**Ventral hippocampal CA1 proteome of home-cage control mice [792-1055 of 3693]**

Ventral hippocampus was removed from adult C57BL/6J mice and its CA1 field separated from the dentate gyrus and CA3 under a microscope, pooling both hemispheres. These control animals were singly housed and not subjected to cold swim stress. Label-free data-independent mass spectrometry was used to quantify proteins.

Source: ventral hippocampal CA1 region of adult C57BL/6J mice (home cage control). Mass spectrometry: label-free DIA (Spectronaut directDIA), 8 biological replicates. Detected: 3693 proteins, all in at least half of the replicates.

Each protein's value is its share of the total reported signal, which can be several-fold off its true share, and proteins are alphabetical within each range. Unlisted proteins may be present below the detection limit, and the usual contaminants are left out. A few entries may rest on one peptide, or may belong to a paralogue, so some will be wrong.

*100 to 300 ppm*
Gene,Accession,Protein name
Abr,Q5SSL4,Active breakpoint cluster region-related protein
Acadl,P51174,"Long-chain specific acyl-CoA dehydrogenase, mitochondrial"
Acsbg1,Q99PU5,Long-chain-fatty-acid--CoA ligase ACSBG1
Actn4,P57780,Alpha-actinin-4
Actr3b,Q641P0,Actin-related protein 3B
Adh5,P28474,Alcohol dehydrogenase class-3
Afg3l2,Q8JZQ2,Mitochondrial inner membrane m-AAA protease component AFG3L2
Agap2,Q3UHD9,"Arf-GAP with GTPase, ANK repeat and PH domain-containing protein 2"
Agap3,Q8VHH5,"Arf-GAP with GTPase, ANK repeat and PH domain-containing protein 3"
Agpat1,O35083,1-acyl-sn-glycerol-3-phosphate acyltransferase alpha
Aifm1,Q9Z0X1,"Apoptosis-inducing factor 1, mitochondrial"
Ak5,Q920P5,Adenylate kinase isoenzyme 5
Aldh3a2,P47740,Aldehyde dehydrogenase family 3 member A2
Aldh7a1,Q9DBF1,Alpha-aminoadipic semialdehyde dehydrogenase
Aldh9a1,Q9JLJ2,4-trimethylaminobutyraldehyde dehydrogenase
Anp32a,O35381,Acidic leucine-rich nuclear phosphoprotein 32 family member A
Anxa7,Q07076,Annexin A7
Ap3d1,O54774,AP-3 complex subunit delta-1
Ap3m2,Q8R2R9,AP-3 complex subunit mu-2
Apoo,Q9DCZ4,MICOS complex subunit Mic26
Appl1,Q8K3H0,DCC-interacting protein 13-alpha
Arf5,P84084,ADP-ribosylation factor 5
Arhgdia,Q99PT1,Rho GDP-dissociation inhibitor 1
Arl3,Q9WUL7,ADP-ribosylation factor-like protein 3
Arl6ip5,Q8R5J9,PRA1 family protein 3
Atl1,Q8BH66,Atlastin-1
Atp1b3,P97370,Sodium/potassium-transporting ATPase subunit beta-3
Atp2a1,Q8R429,Sarcoplasmic/endoplasmic reticulum calcium ATPase 1
Atp5if1,O35143,"ATPase inhibitor, mitochondrial"
Bcas1,Q80YN3,Breast carcinoma-amplified sequence 1 homolog
Bphl,Q8R164,Serine hydrolase BPHL
Brk1,Q91VR8,Protein BRICK1
Bsg,P18572,Basigin
C1qbp,O35658,"Complement component 1 Q subcomponent-binding protein, mitochondrial"
C1qc,Q02105,Complement C1q subcomponent subunit C
Cab39,Q06138,Calcium-binding protein 39
Cacybp,Q9CXW3,Calcyclin-binding protein
Cadm4,Q8R464,Cell adhesion molecule 4
Calb1,P12658,Calbindin
Capns1,O88456,Calpain small subunit 1
Caskin1,Q6P9K8,Caskin-1
Cct4,P80315,T-complex protein 1 subunit delta
Cdc37,Q61081,Hsp90 co-chaperone Cdc37
Cdk5,P49615,Cyclin-dependent kinase 5
Cend1,Q9JKC6,Cell cycle exit and neuronal differentiation protein 1
Cenpv,Q9CXS4,Centromere protein V
Cep170,Q6A065,Centrosomal protein of 170 kDa
Chchd3,Q9CRB9,MICOS complex subunit Mic19
Ckm,P07310,Creatine kinase M-type
Clasp2,Q8BRT1,CLIP-associating protein 2
Cldn11,Q60771,Claudin-11
Clu,Q06890,Clusterin
Cops8,Q8VBV7,COP9 signalosome complex subunit 8
Cpne7,Q0VE82,Copine-7
Cse1l,Q9ERK4,Exportin-2
Csnk2a1,Q60737,Casein kinase II subunit alpha
Csnk2b,P67871,Casein kinase II subunit beta
Cspg5,Q71M36,Chondroitin sulfate proteoglycan 5
Cst3,P21460,Cystatin-C
Ctbp1,O88712,C-terminal-binding protein 1
Ctnna2,Q61301,Catenin alpha-2
Ctnnd2,O35927,Catenin delta-2
Cul3,Q9JLV5,Cullin-3
Dctn1,O08788,Dynactin subunit 1
Ddx39b,Q9Z1N5,Spliceosome RNA helicase Ddx39b
Dhx9,O70133,ATP-dependent RNA helicase A
Dlg3,P70175,Disks large homolog 3
Dtd1,Q9DD18,D-aminoacyl-tRNA deacylase 1
Dync1i1,O88485,Cytoplasmic dynein 1 intermediate chain 1
Dynlrb1,P62627,Dynein light chain roadblock-type 1
Eif3c,Q8R1B4,Eukaryotic translation initiation factor 3 subunit C
Eif4a2,P10630,Eukaryotic initiation factor 4A-II
Eif4h,Q9WUK2,Eukaryotic translation initiation factor 4H
Elob,P62869,Elongin-B
Epn1,Q80VP1,Epsin-1
Eprs1,Q8CGC7,Bifunctional glutamate/proline--tRNA ligase
Eps15l1,Q60902,Epidermal growth factor receptor substrate 15-like 1
Faah,O08914,Fatty-acid amide hydrolase 1
Fis1,Q9CQ92,Mitochondrial fission 1 protein
Gars1,Q9CZD3,Glycine--tRNA ligase
Gk,Q64516,Glycerol kinase
Glrx,Q9QUH0,Glutaredoxin-1
Gmfb,Q9CQI3,Glia maturation factor beta
Gna11,P21278,Guanine nucleotide-binding protein subunit alpha-11
Gnai2,P08752,Guanine nucleotide-binding protein G(i) subunit alpha-2
Gng13,Q9JMF3,Guanine nucleotide-binding protein G(I)/G(S)/G(O) subunit gamma-13
Gng2,P63213,Guanine nucleotide-binding protein G(I)/G(S)/G(O) subunit gamma-2
Gng4,P50153,Guanine nucleotide-binding protein G(I)/G(S)/G(O) subunit gamma-4
Golga2,Q921M4,Golgin subfamily A member 2
Gpr158,Q8C419,Metabotropic glycine receptor
Gpx4,O70325,Phospholipid hydroperoxide glutathione peroxidase GPX4
Grb2,Q60631,Growth factor receptor-bound protein 2
Gsr,P47791,"Glutathione reductase, mitochondrial"
H1-5,P43276,Histone H1.5
Hadh,Q61425,"Hydroxyacyl-coenzyme A dehydrogenase, mitochondrial"
Hars1,Q61035,"Histidine--tRNA ligase, cytoplasmic"
Hexb,P20060,Beta-hexosaminidase subunit beta
Hgs,Q99LI8,Hepatocyte growth factor-regulated tyrosine kinase substrate
Hint2,Q9D0S9,Adenosine 5'-monophosphoramidase HINT2
Hmgb1,P63158,High mobility group protein B1
Hnrnph1,O35737,Heterogeneous nuclear ribonucleoprotein H
Hnrnpul2,Q00PI9,Heterogeneous nuclear ribonucleoprotein U-like protein 2
Hp1bp3,Q3TEA8,Heterochromatin protein 1-binding protein 3
Hpca,P84075,Neuron-specific calcium-binding protein hippocalcin
Hpcal1,P62748,Hippocalcin-like protein 1
Hsd17b10,O08756,3-hydroxyacyl-CoA dehydrogenase type-2
Hyou1,Q9JKR6,Hypoxia up-regulated protein 1
Ilf2,Q9CXY6,Interleukin enhancer-binding factor 2
Ilf3,Q9Z1X4,Interleukin enhancer-binding factor 3
Isyna1,Q9JHU9,Inositol-3-phosphate synthase 1
Itpka,Q8R071,Inositol-trisphosphate 3-kinase A
Kbtbd11,Q8BNW9,Kelch repeat and BTB domain-containing protein 11
Khsrp,Q3U0V1,Far upstream element-binding protein 2
Kif1a,P33173,Kinesin-like protein KIF1A
L1cam,P11627,Neural cell adhesion molecule L1
Lingo1,Q9D1T0,Leucine-rich repeat and immunoglobulin-like domain-containing nogo receptor-interacting protein 1
Lmna,P48678,Prelamin-A/C
Lmnb1,P14733,Lamin-B1
Lrp1,Q91ZX7,Prolow-density lipoprotein receptor-related protein 1
Lrpprc,Q6PB66,"Leucine-rich PPR motif-containing protein, mitochondrial"
Lrrc59,Q922Q8,Leucine-rich repeat-containing protein 59
M6pr,P24668,Cation-dependent mannose-6-phosphate receptor
Macroh2a1,Q9QZQ8,Core histone macro-H2A.1
Madd,Q80U28,MAP kinase-activating death domain protein
Mat2a,Q3THS6,S-adenosylmethionine synthase isoform type-2
Mat2b,Q99LB6,Methionine adenosyltransferase 2 subunit beta
Matr3,Q8K310,Matrin-3
Mcu,Q3UMR5,"Calcium uniporter protein, mitochondrial"
Me1,P06801,NADP-dependent malic enzyme
Micos13,Q8R404,MICOS complex subunit MIC13
Mpc2,Q9D023,Mitochondrial pyruvate carrier 2
Mpp2,Q9WV34,MAGUK p55 subfamily member 2
Mtarc2,Q922Q1,Mitochondrial amidoxime reducing component 2
Mtch1,Q791T5,Mitochondrial carrier homolog 1
Mthfd1,Q922D8,"C-1-tetrahydrofolate synthase, cytoplasmic"
Mthfd1l,Q3V3R1,"Monofunctional C1-tetrahydrofolate synthase, mitochondrial"
Mtnd1,P03888,NADH-ubiquinone oxidoreductase chain 1
Mtx2,O88441,Metaxin-2
Myadm,O35682,Myeloid-associated differentiation marker
Myh10,Q61879,Myosin-10
Naxd,Q9CZ42,ATP-dependent (S)-NAD(P)H-hydrate dehydratase
Nbea,Q9EPN1,Neurobeachin
Ncald,Q91X97,Neurocalcin-delta
Ncam2,O35136,Neural cell adhesion molecule 2
Nceh1,Q8BLF1,Neutral cholesterol ester hydrolase 1
Nckipsd,Q9ESJ4,NCK-interacting protein with SH3 domain
Ncl,P09405,Nucleolin
Ndrg1,Q62433,Protein NDRG1
Ndufa7,Q9Z1P6,NADH dehydrogenase [ubiquinone] 1 alpha subcomplex subunit 7
Ndufa8,Q9DCJ5,NADH dehydrogenase [ubiquinone] 1 alpha subcomplex subunit 8
Ndufb6,Q3UIU2,NADH dehydrogenase [ubiquinone] 1 beta subcomplex subunit 6
Ndufs4,Q9CXZ1,"NADH dehydrogenase [ubiquinone] iron-sulfur protein 4, mitochondrial"
Nedd8,P29595,Ubiquitin-like protein NEDD8
Npm1,Q61937,Nucleophosmin
Nptx1,Q62443,Neuronal pentraxin-1
Nrxn1,Q9CS84,Neurexin-1
Nt5c,Q9JM14,"5'(3')-deoxyribonucleotidase, cytosolic type"
Nt5dc3,Q3UHB1,5'-nucleotidase domain-containing protein 3
Numbl,O08919,Numb-like protein
P4hb,P09103,Protein disulfide-isomerase
Pa2g4,P50580,Proliferation-associated protein 2G4
Pck2,Q8BH04,"Phosphoenolpyruvate carboxykinase [GTP], mitochondrial"
Pdcd6,P12815,Programmed cell death protein 6
Pde2a,Q922S4,"cGMP-dependent 3',5'-cyclic phosphodiesterase"
Pdk3,Q922H2,"[Pyruvate dehydrogenase (acetyl-transferring)] kinase isozyme 3, mitochondrial"
Pgls,Q9CQ60,6-phosphogluconolactonase
Phactr1,Q2M3X8,Phosphatase and actin regulator 1
Phyhipl,Q8BGT8,Phytanoyl-CoA hydroxylase-interacting protein-like
Pip4k2b,Q80XI4,Phosphatidylinositol 5-phosphate 4-kinase type-2 beta
Pip5k1c,O70161,Phosphatidylinositol 4-phosphate 5-kinase type-1 gamma
Pitpnm1,O35954,Membrane-associated phosphatidylinositol transfer protein 1
Ppp1cb,P62141,Serine/threonine-protein phosphatase PP1-beta catalytic subunit
Ppp1r9b,Q6R891,Neurabin-2
Ppp2r5c,Q60996,Serine/threonine-protein phosphatase 2A 56 kDa regulatory subunit gamma isoform
Ppp5c,Q60676,Serine/threonine-protein phosphatase 5
Prep,Q9QUR6,Prolyl endopeptidase
Prkce,P16054,Protein kinase C epsilon type
Prps1,Q9D7G0,Ribose-phosphate pyrophosphokinase 1
Prrt1,O35449,Proline-rich transmembrane protein 1
Prxl2b,Q9DB60,Prostamide/prostaglandin F synthase
Psd3,Q2PFD7,PH and SEC7 domain-containing protein 3
Psma7,Q9Z2U0,Proteasome subunit alpha type-7
Psmb5,O55234,Proteasome subunit beta type-5
Psmb7,P70195,Proteasome subunit beta type-7
Psmc3,O88685,26S proteasome regulatory subunit 6A
Psmc5,P62196,26S proteasome regulatory subunit 8
Psmc6,P62334,26S proteasome regulatory subunit 10B
Psmd1,Q3TXS7,26S proteasome non-ATPase regulatory subunit 1
Psmd2,Q8VDM4,26S proteasome non-ATPase regulatory subunit 2
Ptgds,O09114,Prostaglandin-H2 D-isomerase
Ptpn11,P35235,Tyrosine-protein phosphatase non-receptor type 11
Rab10,P61027,Ras-related protein Rab-10
Rab11b,P46638,Ras-related protein Rab-11B
Rab3b,Q9CZT8,Ras-related protein Rab-3B
Rab3gap2,Q8BMG7,Rab3 GTPase-activating protein non-catalytic subunit
Rab5a,Q9CQD1,Ras-related protein Rab-5A
Rab6a,P35279,Ras-related protein Rab-6A
Rab6b,P61294,Ras-related protein Rab-6B
Ranbp1,P34022,Ran-specific GTPase-activating protein
Rap1a,P62835,Ras-related protein Rap-1A
Rasal1,Q9Z268,RasGAP-activating-like protein 1
Rdh14,Q9ERI6,Retinol dehydrogenase 14
Rnh1,Q91VI7,Ribonuclease inhibitor
Rnpep,Q8VCT3,Aminopeptidase B
Rock2,P70336,Rho-associated protein kinase 2
Rpl15,Q9CZM2,Large ribosomal subunit protein eL15
Rpl17,Q9CPR4,Large ribosomal subunit protein uL22
Rpl19,P84099,Large ribosomal subunit protein eL19
Rpl34,Q9D1R9,Large ribosomal subunit protein eL34
Rpl35,Q6ZWV7,Large ribosomal subunit protein uL29
Rpl36a,P83882,Large ribosomal subunit protein eL42
Rpl8,P62918,Large ribosomal subunit protein uL2
Rpn1,Q91YQ5,Dolichyl-diphosphooligosaccharide--protein glycosyltransferase subunit 1
Rps10,P63325,Small ribosomal subunit protein eS10
Rps12,P63323,Small ribosomal subunit protein eS12
Rps17,P63276,Small ribosomal subunit protein eS17
Rps20,P60867,Small ribosomal subunit protein uS10
Rps26,P62855,Small ribosomal subunit protein eS26
Rps28,P62858,Small ribosomal subunit protein eS28
Sacm1l,Q9EP69,Phosphatidylinositol-3-phosphatase SAC1
Sec22b,O08547,Vesicle-trafficking protein SEC22b
Sec23a,Q01405,Protein transport protein Sec23A
Septin2,P42208,Septin-2
Set,Q9EQU5,Protein SET
Shank1,D3YZU1,SH3 and multiple ankyrin repeat domains protein 1
Shank3,Q4ACU6,SH3 and multiple ankyrin repeat domains protein 3
Sik3,Q6P4S6,Serine/threonine-protein kinase SIK3
Slc25a13,Q9QXX4,"Electrogenic aspartate/glutamate antiporter SLC25A13, mitochondrial"
Snph,Q80U23,Syntaphilin
Snrpd2,P62317,Small nuclear ribonucleoprotein Sm D2
Snta1,Q61234,Alpha-1-syntrophin
Srm,Q64674,Spermidine synthase
Srr,Q9QZX7,Serine racemase
Srsf2,Q62093,Serine/arginine-rich splicing factor 2
Sub1,P11031,Activated RNA polymerase II transcriptional coactivator p15
Synpo,Q8CC35,Synaptopodin
Synpr,Q8BGN8,Synaptoporin
Tbcb,Q9D1E6,Tubulin-folding cofactor B
Them4,Q3UUI3,Acyl-coenzyme A thioesterase THEM4
Thop1,Q8C1A5,Thimet oligopeptidase
Timm13,P62075,Mitochondrial import inner membrane translocase subunit Tim13
Tmem11,Q8BK08,"Transmembrane protein 11, mitochondrial"
Tmem33,Q9CR67,Transmembrane protein 33
Tmem65,Q4VAE3,Transmembrane protein 65
Tmx4,Q8C0L0,Thioredoxin-related transmembrane protein 4
Tollip,Q9QZ06,Toll-interacting protein
Tpp2,Q64514,Tripeptidyl-peptidase 2
Trappc3,O55013,Trafficking protein particle complex subunit 3
Ttyh1,Q9D3A9,Protein tweety homolog 1
Txlna,Q6PAM1,Alpha-taxilin
Ube2k,P61087,Ubiquitin-conjugating enzyme E2 K
Usp9x,P70398,Ubiquitin carboxyl-terminal hydrolase 9X
Vapa,Q9WV55,Vesicle-associated membrane protein-associated protein A
Vapb,Q9QY76,Vesicle-associated membrane protein-associated protein B
Vat1l,Q80TB8,Synaptic vesicle membrane protein VAT-1 homolog-like
Vcan,Q62059,Versican core protein
Vps26b,Q8C0E2,Vacuolar protein sorting-associated protein 26B
Vps29,Q9QZ88,Vacuolar protein sorting-associated protein 29
Wars1,P32921,"Tryptophan--tRNA ligase, cytoplasmic"
Wbp2,P97765,WW domain-binding protein 2
Wdr13,Q91V09,WD repeat-containing protein 13
Wdr37,Q8CBE3,WD repeat-containing protein 37
Xpnpep1,Q6P1B1,Xaa-Pro aminopeptidase 1
Ykt6,Q9CQW1,Synaptobrevin homolog YKT6